# Cer 17:1;O2/24:0;O

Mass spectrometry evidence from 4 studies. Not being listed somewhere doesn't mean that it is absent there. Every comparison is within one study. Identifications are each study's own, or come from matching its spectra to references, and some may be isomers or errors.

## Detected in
ear skin (Mus musculus)  2 studies
whole body (Haemonchus contortus)  1 study
bone marrow-derived macrophages (Mus musculus)  1 study

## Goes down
bone marrow-derived macrophages from mice; LPS plus IFNγ vs untreated: 4x (n=4)
ear skin of mice at 8 weeks of age; Spade vs wild type at 8 weeks: 1.5x (n=4)
ear skin of mice at 10 weeks of age; Spade vs wild type at 10 weeks: 2.4x (n=3)